CD81 – Tetraspanin, Chlorocebus sabaeus [A0A0D9RBI8]

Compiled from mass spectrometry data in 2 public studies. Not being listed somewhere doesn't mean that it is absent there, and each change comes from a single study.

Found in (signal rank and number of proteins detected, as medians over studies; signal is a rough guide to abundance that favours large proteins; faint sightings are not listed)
  COS-7 cells | no. 2300 of 7900 (1 study)
  Vero E6 cells | no. 3200 of 6100 (1 study)
  Vero E6 cells (Chlorocebus sabaeus with Severe acute respiratory syndrome coronavirus 2) | no. 3600 of 6100 (1 study)